Title: Candida albicans Lipid-binding protein (PIL1)

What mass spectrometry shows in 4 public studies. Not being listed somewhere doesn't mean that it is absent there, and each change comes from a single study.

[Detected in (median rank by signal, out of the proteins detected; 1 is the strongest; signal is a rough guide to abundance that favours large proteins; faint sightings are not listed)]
  cultured cells — no. 140 of 3800 (2 studies, 120 to 150)
  bone marrow-derived macrophages (Mus musculus with Candida albicans) — no. 300 of 9300 (1 study)

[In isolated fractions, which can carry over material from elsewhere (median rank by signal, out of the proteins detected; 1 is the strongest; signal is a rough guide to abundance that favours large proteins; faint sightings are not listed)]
  cultured cells, mitochondria — no. 34 of 2000 (1 study)

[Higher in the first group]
  gid5 deletion vs wild type [Candida albicans cells]: 1.7× (n=3)